**LOC541617, Mitochondrial phosphate carrier protein 3, mitochondrial in Zea mays**

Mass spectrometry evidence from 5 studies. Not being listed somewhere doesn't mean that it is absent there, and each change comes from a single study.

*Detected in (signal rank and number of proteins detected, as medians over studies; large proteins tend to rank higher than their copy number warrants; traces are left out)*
- root; rank 80 of 1000 (3 studies, 71 to 100)
- root (Zea mays with Herbaspirillum seropedicae); rank 120 of 1000 (1 study)
- leaf; rank 240 of 1500 (3 studies, 200 to 660)